# Lipopolysaccharide-binding protein (LBP), Canis lupus [E2QW61]

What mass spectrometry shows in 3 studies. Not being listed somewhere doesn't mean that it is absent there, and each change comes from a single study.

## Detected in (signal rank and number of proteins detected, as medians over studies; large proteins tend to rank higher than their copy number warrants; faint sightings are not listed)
cerebrospinal fluid: rank 150 of 1000 (1 study)

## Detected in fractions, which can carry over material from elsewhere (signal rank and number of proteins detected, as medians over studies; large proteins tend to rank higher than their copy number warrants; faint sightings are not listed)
cerebrospinal fluid, extracellular vesicles: rank 68 of 1300 (1 study)
cerebrospinal fluid, SEC fraction 4: rank 64 of 1100 (1 study)
cerebrospinal fluid, SEC fraction 5: rank 69 of 1200 (1 study)
blood serum, depleted of abundant proteins: rank 46 of 370 (1 study)
cerebrospinal fluid, depleted of abundant proteins: rank 140 of 1100 (1 study)

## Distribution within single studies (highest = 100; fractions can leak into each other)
fractions of cerebrospinal fluid: SEC fraction 4 100, extracellular vesicles 62, SEC fraction 5 57, whole 13, down to depleted of abundant proteins 11

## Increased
serum of domestic dogs | complicated babesiosis vs healthy | 1.3-fold (n=14)

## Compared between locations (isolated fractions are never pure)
pooled cerebrospinal fluid from dogs | SEC fraction 3 (EV-enriched) vs intact CSF | 3.7-fold higher (n=3)
pooled cerebrospinal fluid from dogs | SEC fraction 3 vs SEC fraction 4 | 2.1-fold lower (n=3)